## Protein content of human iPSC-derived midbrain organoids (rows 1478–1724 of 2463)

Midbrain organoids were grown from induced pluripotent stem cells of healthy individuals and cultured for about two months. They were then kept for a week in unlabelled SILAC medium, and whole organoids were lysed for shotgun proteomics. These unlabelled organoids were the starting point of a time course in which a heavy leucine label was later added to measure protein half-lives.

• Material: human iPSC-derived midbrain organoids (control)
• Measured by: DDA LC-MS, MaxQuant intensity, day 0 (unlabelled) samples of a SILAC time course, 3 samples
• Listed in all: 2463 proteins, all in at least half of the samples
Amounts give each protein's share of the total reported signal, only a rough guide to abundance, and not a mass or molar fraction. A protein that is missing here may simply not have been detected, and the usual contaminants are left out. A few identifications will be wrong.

Symbol	Protein id	Description	Share (ppm)	Detected in
CCZ1/CCZ1B	P86791	Vacuolar fusion protein CCZ1 homolog	25	3/3
TBC1D24	Q9ULP9	TBC1 domain family member 24	25	3/3
WBP11	Q9Y2W2	WW domain-binding protein 11	25	3/3
TBCE	Q15813	Tubulin-specific chaperone E	25	3/3
NOLC1	Q14978	Nucleolar and coiled-body phosphoprotein 1	25	3/3
CSTF3	Q12996	Cleavage stimulation factor subunit 3	25	3/3
PTGES3	Q15185	Prostaglandin E synthase 3	25	2/3
TUBG1/TUBG2	P23258	Tubulin gamma-1 chain	25	3/3
RPL23A	P62750	Large ribosomal subunit protein uL23	25	2/3
ATAD3A/ATAD3C/ATAD3B	Q9NVI7	ATPase family AAA domain-containing protein 3A	25	3/3
ROBO1	Q9Y6N7	Roundabout homolog 1	25	3/3
AIP	O00170	AH receptor-interacting protein	24	3/3
CENPV	Q7Z7K6	Centromere protein V	24	3/3
CADM4	Q8NFZ8	Cell adhesion molecule 4	24	3/3
DST	Q03001	Dystonin	24	3/3
ATP5MG	O75964	ATP synthase F(0) complex subunit g, mitochondrial	24	2/3
CLINT1	Q14677	Clathrin interactor 1	24	3/3
SBF1	O95248	Myotubularin-related protein 5	24	3/3
EIF3K	Q9UBQ5	Eukaryotic translation initiation factor 3 subunit K	24	2/3
ZRANB2	O95218	Zinc finger Ran-binding domain-containing protein 2	24	3/3
GFUS	Q13630	GDP-L-fucose synthase	24	3/3
GGCT	O75223	Gamma-glutamylcyclotransferase	24	2/3
CSTF2/CSTF2T	P33240	Cleavage stimulation factor subunit 2	24	3/3
PPP2R5D	Q14738	Serine/threonine-protein phosphatase 2A 56 kDa regulatory subunit delta isoform	24	3/3
CRYZL1	O95825	Quinone oxidoreductase-like protein 1	24	3/3
CSK	P41240	Tyrosine-protein kinase CSK	24	3/3
DDX46	Q7L014	Probable ATP-dependent RNA helicase DDX46	24	3/3
FIP1L1	Q6UN15	Pre-mRNA 3'-end-processing factor FIP1	24	3/3
TMED7	Q9Y3B3	Transmembrane emp24 domain-containing protein 7	24	3/3
PYM1	Q9BRP8	Partner of Y14 and mago	24	3/3
FN1	P02751	Fibronectin	24	2/3
TNKS1BP1	Q9C0C2	182 kDa tankyrase-1-binding protein	24	3/3
CD276	Q5ZPR3	CD276 antigen	23	3/3
MECP2	P51608	Methyl-CpG-binding protein 2	23	3/3
MEAK7	Q6P9B6	MTOR-associated protein MEAK7	23	3/3
RHEB	Q15382	GTP-binding protein Rheb	23	2/3
AGK	Q53H12	Acylglycerol kinase, mitochondrial	23	2/3
SCP2	P22307	Sterol carrier protein 2	23	2/3
PCNA	P12004	Proliferating cell nuclear antigen	23	3/3
BROX	Q5VW32	BRO1 domain-containing protein BROX	23	3/3
LMAN2	Q12907	Vesicular integral-membrane protein VIP36	23	3/3
NR2F1	P10589	COUP transcription factor 1	23	3/3
ARRB1	P49407	Beta-arrestin-1	23	3/3
PFDN6	O15212	Prefoldin subunit 6	23	2/3
VPS29	Q9UBQ0	Vacuolar protein sorting-associated protein 29	23	2/3
LAMB2	P55268	Laminin subunit beta-2	23	3/3
NHLRC2	Q8NBF2	NHL repeat-containing protein 2	23	3/3
MLEC	Q14165	Malectin	23	3/3
PCDH1	Q08174	Protocadherin-1	23	3/3
SNX4	O95219	Sorting nexin-4	23	3/3
NUTF2	P61970	Nuclear transport factor 2	23	2/3
ALDH4A1	P30038	Delta-1-pyrroline-5-carboxylate dehydrogenase, mitochondrial	23	3/3
RAB35	Q15286	Ras-related protein Rab-35	22	3/3
EIF1AX/EIF1AY	P47813	Eukaryotic translation initiation factor 1A, X-chromosomal	22	3/3
TTYH3	Q9C0H2	Protein tweety homolog 3	22	3/3
MAPK8IP3	Q9UPT6	C-Jun-amino-terminal kinase-interacting protein 3	22	3/3
SART1	O43290	U4/U6.U5 tri-snRNP-associated protein 1	22	3/3
NCSTN	Q92542	Nicastrin	22	3/3
PTPRF	P10586	Receptor-type tyrosine-protein phosphatase F	22	3/3
MANBA	O00462	Beta-mannosidase	22	3/3
AKR1C1/AKR1C3	Q04828	Aldo-keto reductase family 1 member C1	22	2/3
MAT2B	Q9NZL9	Methionine adenosyltransferase 2 subunit beta	22	3/3
PEG10	Q86TG7	Retrotransposon-derived protein PEG10	22	3/3
FSD1	Q9BTV5	Fibronectin type III and SPRY domain-containing protein 1	22	3/3
EEA1	Q15075	Early endosome antigen 1	22	3/3
NAXD	Q8IW45	ATP-dependent (S)-NAD(P)H-hydrate dehydratase	22	3/3
FTO	Q9C0B1	Alpha-ketoglutarate-dependent dioxygenase FTO	22	3/3
RTF1	Q92541	RNA polymerase-associated protein RTF1 homolog	22	3/3
MGST3	O14880	Glutathione S-transferase 3, mitochondrial	22	2/3
NME2	P22392	Nucleoside diphosphate kinase B	22	2/3
MPST	P25325	3-mercaptopyruvate sulfurtransferase	22	3/3
ALDH3A2	P51648	Aldehyde dehydrogenase family 3 member A2	22	3/3
TMSB15B/TMSB15A	P0CG35	Thymosin beta-15B	22	2/3
IGBP1	P78318	Immunoglobulin-binding protein 1	22	3/3
CTH	P32929	Cystathionine gamma-lyase	22	3/3
NCALD	P61601	Neurocalcin-delta	22	2/3
MAGI1	Q96QZ7	Membrane-associated guanylate kinase, WW and PDZ domain-containing protein 1	22	3/3
GBA1	P04062	Lysosomal acid glucosylceramidase	22	3/3
SMU1	Q2TAY7	WD40 repeat-containing protein SMU1	22	3/3
SYNGR3	O43761	Synaptogyrin-3	22	3/3
HADHB	P55084	Trifunctional enzyme subunit beta, mitochondrial	22	3/3
GSDME	O60443	Gasdermin-E	22	3/3
ARG2	P78540	Arginase-2, mitochondrial	22	3/3
PPAT	Q06203	Amidophosphoribosyltransferase	21	3/3
DNAJB6/DNAJB3	O75190	DnaJ homolog subfamily B member 6	21	3/3
RAB6B	Q9NRW1	Ras-related protein Rab-6B	21	2/3
CYP51A1	Q16850	Lanosterol 14-alpha demethylase	21	3/3
TGM4	P49221	Protein-glutamine gamma-glutamyltransferase 4	21	3/3
DR1	Q01658	Protein Dr1	21	2/3
PFKP	Q01813	ATP-dependent 6-phosphofructokinase, platelet type	21	3/3
ARMC1	Q9NVT9	Armadillo repeat-containing protein 1	21	3/3
TFCP2/UBP1	Q12800	Alpha-globin transcription factor CP2	21	3/3
CNPY2	Q9Y2B0	Protein canopy homolog 2	21	2/3
DMXL2	Q8TDJ6	DmX-like protein 2	21	3/3
GORASP2	Q9H8Y8	Golgi reassembly-stacking protein 2	21	3/3
RALGAPB	Q86X10	Ral GTPase-activating protein subunit beta	21	3/3
HMOX2	P30519	Heme oxygenase 2	21	3/3
AHCYL2	Q96HN2	Adenosylhomocysteinase 3	21	3/3
GM2A	P17900	Ganglioside GM2 activator	21	2/3
PPM1A	P35813	Protein phosphatase 1A	21	3/3
RPS20	P60866	Small ribosomal subunit protein uS10	21	2/3
PLXNB2	O15031	Plexin-B2	21	3/3
DDRGK1	Q96HY6	DDRGK domain-containing protein 1	20	3/3
RPL8	P62917	Large ribosomal subunit protein uL2	20	3/3
ABLIM1	O14639	Actin-binding LIM protein 1	20	3/3
TLE1/TLE2/TLE4	Q04724	Transducin-like enhancer protein 1	20	3/3
KYAT3	Q6YP21	Kynurenine--oxoglutarate transaminase 3	20	3/3
TXNDC5	Q8NBS9	Thioredoxin domain-containing protein 5	20	3/3
RER1	O15258	Protein RER1	20	2/3
STX1A	Q16623	Syntaxin-1A	20	3/3
FBLL1	A6NHQ2	RNA 2'-O-methyltransferase FBLL1	20	2/3
HTRA1	Q92743	Serine protease HTRA1	20	3/3
ARPC5	O15511	Actin-related protein 2/3 complex subunit 5	20	2/3
AMPD2	Q01433	AMP deaminase 2	20	3/3
DNAJC9	Q8WXX5	DnaJ homolog subfamily C member 9	20	3/3
SRCIN1	Q9C0H9	SRC kinase signaling inhibitor 1	20	3/3
CLPTM1	O96005	Putative lipid scramblase CLPTM1	20	3/3
RANBP3	Q9H6Z4	Ran-binding protein 3	20	3/3
RNF214	Q8ND24	RING finger protein 214	20	3/3
ADPRS	Q9NX46	ADP-ribosylhydrolase ARH3	20	3/3
SEC22B	O75396	Vesicle-trafficking protein SEC22b	20	2/3
HTATSF1	O43719	17S U2 SnRNP complex component HTATSF1	20	3/3
EIF2A	Q9BY44	Eukaryotic translation initiation factor 2A	20	3/3
ATP9A	O75110	Probable phospholipid-transporting ATPase IIA	20	3/3
PCNP	Q8WW12	PEST proteolytic signal-containing nuclear protein	20	3/3
RBM10	P98175	RNA-binding protein 10	20	3/3
SMARCA5	O60264	SWI/SNF-related matrix-associated actin-dependent regulator of chromatin subfamily A member 5	20	3/3
ACSL1	P33121	Long-chain-fatty-acid--CoA ligase 1	20	3/3
STAM2	O75886	Signal transducing adapter molecule 2	20	3/3
VPS45	Q9NRW7	Vacuolar protein sorting-associated protein 45	20	3/3
TMED9	Q9BVK6	Transmembrane emp24 domain-containing protein 9	20	3/3
SLC16A1	P53985	Monocarboxylate transporter 1	20	3/3
CNPY3	Q9BT09	Protein canopy homolog 3	20	3/3
EDF1	O60869	Endothelial differentiation-related factor 1	19	2/3
ANKMY2	Q8IV38	Ankyrin repeat and MYND domain-containing protein 2	19	3/3
MYDGF	Q969H8	Myeloid-derived growth factor	19	2/3
THY1	P04216	Thy-1 membrane glycoprotein	19	3/3
CPNE4	Q96A23	Copine-4	19	3/3
PRPF6	O94906	Pre-mRNA-processing factor 6	19	3/3
CEP41	Q9BYV8	Centrosomal protein of 41 kDa	19	2/3
NUP43	Q8NFH3	Nucleoporin Nup43	19	3/3
AIMP1	Q12904	Aminoacyl tRNA synthase complex-interacting multifunctional protein 1	19	3/3
PGRMC2	O15173	Membrane-associated progesterone receptor component 2	19	3/3
CSNK2B	P67870	Casein kinase II subunit beta	19	3/3
NLGN3	Q9NZ94	Neuroligin-3	19	2/3
FEN1	P39748	Flap endonuclease 1	19	3/3
ZPR1	O75312	Zinc finger protein ZPR1	19	3/3
TP53I11	O14683	Tumor protein p53-inducible protein 11	19	2/3
CAMSAP2	Q08AD1	Calmodulin-regulated spectrin-associated protein 2	19	3/3
TLN2	Q9Y4G6	Talin-2	19	3/3
RNPEP	Q9H4A4	Aminopeptidase B	19	3/3
BCAT1	P54687	Branched-chain-amino-acid aminotransferase, cytosolic	19	3/3
NUDT10	Q8NFP7	Diphosphoinositol polyphosphate phosphohydrolase 3-alpha	19	2/3
ASNS	P08243	Asparagine synthetase [glutamine-hydrolyzing]	19	3/3
AGAP1	Q9UPQ3	Arf-GAP with GTPase, ANK repeat and PH domain-containing protein 1	19	3/3
ARSA	P15289	Arylsulfatase A	19	3/3
SNX6	Q9UNH7	Sorting nexin-6	19	3/3
GSTM2	P28161	Glutathione S-transferase Mu 2	19	3/3
CLVS2	Q5SYC1	Clavesin-2	19	3/3
RAB2B	Q8WUD1	Ras-related protein Rab-2B	19	2/3
MAP2K1	Q02750	Dual specificity mitogen-activated protein kinase kinase 1	19	3/3
DCXR	Q7Z4W1	L-xylulose reductase	19	3/3
TTC1	Q99614	Tetratricopeptide repeat protein 1	19	3/3
BRSK1	Q8TDC3	Serine/threonine-protein kinase BRSK1	19	2/3
TOLLIP	Q9H0E2	Toll-interacting protein	19	3/3
PURA	Q00577	Transcriptional activator protein Pur-alpha	19	3/3
RBM3	P98179	RNA-binding protein 3	19	2/3
ACTN1	P12814	Alpha-actinin-1	19	3/3
GOLM1	Q8NBJ4	Golgi membrane protein 1	19	3/3
PSMF1	Q92530	Proteasome inhibitor PI31 subunit	19	3/3
NDUFA5	Q16718	NADH dehydrogenase [ubiquinone] 1 alpha subcomplex subunit 5	18	2/3
RPL27A	P46776	Large ribosomal subunit protein uL15	18	3/3
EIF1	P41567	Eukaryotic translation initiation factor 1	18	2/3
UBA5	Q9GZZ9	Ubiquitin-like modifier-activating enzyme 5	18	2/3
EDC3	Q96F86	Enhancer of mRNA-decapping protein 3	18	3/3
SERINC1	Q9NRX5	Serine incorporator 1	18	3/3
RAB3GAP2	Q9H2M9	Rab3 GTPase-activating protein non-catalytic subunit	18	3/3
TXNDC17	Q9BRA2	Thioredoxin domain-containing protein 17	18	2/3
KIF1A	Q12756	Kinesin-like protein KIF1A	18	3/3
ALYREF	Q86V81	THO complex subunit 4	18	3/3
FN3K	Q9H479	Fructosamine-3-kinase	18	2/3
EXOC8	Q8IYI6	Exocyst complex component 8	18	3/3
CHMP6	Q96FZ7	Charged multivesicular body protein 6	18	3/3
CHCHD6	Q9BRQ6	MICOS complex subunit MIC25	18	3/3
GYS1	P13807	Glycogen [starch] synthase, muscle	18	3/3
DNAJB1	P25685	DnaJ homolog subfamily B member 1	18	3/3
SNAP25	P60880	Synaptosomal-associated protein 25	18	3/3
OSBPL8	Q9BZF1	Oxysterol-binding protein-related protein 8	18	3/3
GSPT1	P15170	Eukaryotic peptide chain release factor GTP-binding subunit ERF3A	18	3/3
STAT3	P40763	Signal transducer and activator of transcription 3	18	3/3
SMARCA4	P51532	SWI/SNF-related matrix-associated actin-dependent regulator of chromatin subfamily A member 4	18	3/3
MAP2K4	P45985	Dual specificity mitogen-activated protein kinase kinase 4	18	2/3
DYNLL2	Q96FJ2	Dynein light chain 2, cytoplasmic	18	2/3
NIPSNAP3A	Q9UFN0	Protein NipSnap homolog 3A	17	2/3
RANBP2	P49792	E3 SUMO-protein ligase RanBP2	17	3/3
DIP2B	Q9P265	Disco-interacting protein 2 homolog B	17	3/3
C2CD5	Q86YS7	C2 domain-containing protein 5	17	3/3
SNW1	Q13573	SNW domain-containing protein 1	17	3/3
IGF1R/INSR	P08069	Insulin-like growth factor 1 receptor	17	2/3
MCCC2	Q9HCC0	Methylcrotonoyl-CoA carboxylase beta chain, mitochondrial	17	3/3
EXOC2	Q96KP1	Exocyst complex component 2	17	3/3
UNK	Q9C0B0	RING finger protein unkempt homolog	17	3/3
ARMC6	Q6NXE6	Armadillo repeat-containing protein 6	17	3/3
MFAP1	P55081	Microfibrillar-associated protein 1	17	3/3
HSP90AA4P	Q58FG1	Putative heat shock protein HSP 90-alpha A4	17	3/3
PMVK	Q15126	Phosphomevalonate kinase	17	2/3
UBLCP1	Q8WVY7	Ubiquitin-like domain-containing CTD phosphatase 1	17	2/3
ITPA	Q9BY32	Inosine triphosphate pyrophosphatase	17	2/3
CLSTN1	O94985	Calsyntenin-1	17	3/3
LZIC	Q8WZA0	Protein LZIC	17	2/3
MAGED2	Q9UNF1	Melanoma-associated antigen D2	17	3/3
SEZ6L2	Q6UXD5	Seizure 6-like protein 2	17	3/3
HSDL2	Q6YN16	Hydroxysteroid dehydrogenase-like protein 2	17	3/3
UBR4	Q5T4S7	E3 ubiquitin-protein ligase UBR4	17	3/3
CYC1	P08574	Cytochrome c1, heme protein, mitochondrial	17	3/3
CDC5L	Q99459	Cell division cycle 5-like protein	17	3/3
HADHA	P40939	Trifunctional enzyme subunit alpha, mitochondrial	17	3/3
SDSL	Q96GA7	Serine dehydratase-like	17	3/3
THOP1	P52888	Thimet oligopeptidase	17	3/3
DNAJC10	Q8IXB1	DnaJ homolog subfamily C member 10	17	3/3
NIT1	Q86X76	Deaminated glutathione amidase	17	3/3
MPI	P34949	Mannose-6-phosphate isomerase	17	2/3
EIF3D	O15371	Eukaryotic translation initiation factor 3 subunit D	17	3/3
PLBD2	Q8NHP8	Putative phospholipase B-like 2	17	2/3
NAA15	Q9BXJ9	N-alpha-acetyltransferase 15, NatA auxiliary subunit	17	3/3
PPP6R3	Q5H9R7	Serine/threonine-protein phosphatase 6 regulatory subunit 3	17	2/3
MAPK3	P27361	Mitogen-activated protein kinase 3	17	3/3
RPL7A	P62424	Large ribosomal subunit protein eL8	17	3/3
MYO6	Q9UM54	Unconventional myosin-VI	16	3/3
RRAGC/RRAGD	Q9HB90	Ras-related GTP-binding protein C	16	3/3
RBM15	Q96T37	RNA-binding protein 15	16	3/3
PSMB7	Q99436	Proteasome subunit beta type-7	16	3/3
DNAJC7	Q99615	DnaJ homolog subfamily C member 7	16	3/3
UFM1	P61960	Ubiquitin-fold modifier 1	16	3/3
PPP1R14B	Q96C90	Protein phosphatase 1 regulatory subunit 14B	16	2/3
WDR18	Q9BV38	WD repeat-containing protein 18	16	3/3
TMSB10	P63313	Thymosin beta-10	16	3/3
DFFA	O00273	DNA fragmentation factor subunit alpha	16	3/3
ANP32B	Q92688	Acidic leucine-rich nuclear phosphoprotein 32 family member B	16	3/3
SPIN1	Q9Y657	Spindlin-1	16	2/3
RCC2	Q9P258	Protein RCC2	16	3/3
SGSH	P51688	N-sulphoglucosamine sulphohydrolase	16	2/3
NHERF1	O14745	Na(+)/H(+) exchange regulatory cofactor NHE-RF1	16	3/3
LAMTOR3	Q9UHA4	Ragulator complex protein LAMTOR3	16	2/3
EIF2B1	Q14232	Translation initiation factor eIF2B subunit alpha	16	3/3
PPP6C	O00743	Serine/threonine-protein phosphatase 6 catalytic subunit	16	3/3
SH3PXD2B	A1X283	SH3 and PX domain-containing protein 2B	16	3/3